**Akkermansia muciniphila Amuc_1743 Uncharacterized protein**

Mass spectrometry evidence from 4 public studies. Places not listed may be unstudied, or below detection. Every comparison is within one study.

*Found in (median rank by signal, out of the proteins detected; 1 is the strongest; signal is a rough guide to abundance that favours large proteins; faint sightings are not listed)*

cultured cells [no. 280 of 570 (2 studies, 74 to 490)]
feces (Mus musculus with Bacteroides caecimuris with Akkermansia muciniphila) [no. 970 of 3900 (1 study)]

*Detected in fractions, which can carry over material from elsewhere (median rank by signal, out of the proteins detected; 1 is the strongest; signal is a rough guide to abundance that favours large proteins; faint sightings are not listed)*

cultured cells, extracellular vesicles [no. 300 of 1200 (1 study)]

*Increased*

added Akkermansia muciniphila vs Bacteroides caecimuris alone, in control mice [feces of gnotobiotic mice colonized with Bacteroides caecimuris]: quantified only in wild type, +Akkermansia (n=6)
added Akkermansia muciniphila vs Bacteroides caecimuris alone, in Hsp60-deleted mice [feces of gnotobiotic mice colonized with Bacteroides caecimuris]: quantified only in Hsp60 deletion, +Akkermansia (n=6)

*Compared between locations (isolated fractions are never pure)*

extracellular vesicles vs EV-free supernatant [secreted fractions of Akkermansia muciniphila culture medium]: quantified only in Extracellular vesicles (n=3)